# TMEM169 (Transmembrane protein 169), Homo sapiens

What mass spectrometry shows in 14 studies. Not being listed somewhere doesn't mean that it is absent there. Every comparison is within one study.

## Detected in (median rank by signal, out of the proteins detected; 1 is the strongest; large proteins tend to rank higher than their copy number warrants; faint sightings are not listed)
iPSC-derived neurons — #3300 of 7500 (2 studies, 2700 to 4000)
induced neurons — #3900 of 7600 (3 studies, 3200 to 5400)
HEK293 cells — #4600 of 7500 (1 study)
iPSC-derived dopaminergic neurons — #5000 of 8800 (1 study)

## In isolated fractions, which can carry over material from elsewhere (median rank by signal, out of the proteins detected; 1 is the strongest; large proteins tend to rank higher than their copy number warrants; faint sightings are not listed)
neuroblastoma xenograft, plasma membrane — #630 of 4400 (1 study)

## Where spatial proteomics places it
plasma membrane — iNeurons

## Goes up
day 1 vs day 0 of neuronal differentiation, in H9 human embryonic stem cells differentiating into induced neurons by NGN2 induction: 2.3× (n=2)
day 2 vs day 0 of neuronal differentiation, in H9 human embryonic stem cells differentiating into induced neurons by NGN2 induction: 3.8× (n=2)
day 4 vs day 0 of neuronal differentiation, in H9 human embryonic stem cells differentiating into induced neurons by NGN2 induction: 6.7× (n=2)
day 6 vs day 0 of neuronal differentiation, in H9 human embryonic stem cells differentiating into induced neurons by NGN2 induction: 6.4× (n=2); this study has 3 more such comparisons
day 3 of neuronal differentiation vs undifferentiated iPSCs, in human KOLF2.1J iPSCs differentiated into neurons in culture: quantified only in day 3 (n=5)
day 7 of neuronal differentiation vs undifferentiated iPSCs, in human KOLF2.1J iPSCs differentiated into neurons in culture: quantified only in day 7 (n=5)
day 14 of neuronal differentiation vs undifferentiated iPSCs, in human KOLF2.1J iPSCs differentiated into neurons in culture: quantified only in day 14 (n=5)
day 21 of neuronal differentiation vs undifferentiated iPSCs, in human KOLF2.1J iPSCs differentiated into neurons in culture: quantified only in day 21 (n=5)

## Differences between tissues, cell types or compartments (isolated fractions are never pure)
HLE cells vs PH5CH hepatocytes, in Homo sapiens: 2× lower (n=3)
neurites vs somata, wild-type ZNF804A, in Homo sapiens iPSC-derived cortical neurons: 3× higher (n=5)

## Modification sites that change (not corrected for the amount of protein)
S15 phosphorylation (Q96HH4): 4 days vs 0 min of differentiation, in human pluripotent stem cells differentiating into cerebral organoids: 1.9× higher (n=4)
S15 phosphorylation (Q96HH4): 8 days vs 0 min of differentiation, in human pluripotent stem cells differentiating into cerebral organoids: 2.3× higher (n=4)
S47 phosphorylation (Q96HH4): 10% serum (10 min) vs untreated, in human ML-1 cells: 2.6× higher (n=4)
S51 phosphorylation (Q96HH4): 10% serum (10 min) vs untreated, in human ML-1 cells: 1.9× lower (n=4)
S51 phosphorylation (Q96HH4): 4 days vs 0 min of differentiation, in human pluripotent stem cells differentiating into cerebral organoids: 2.5× higher (n=4)
S51 phosphorylation (Q96HH4): 8 days vs 0 min of differentiation, in human pluripotent stem cells differentiating into cerebral organoids: 3.7× higher (n=4)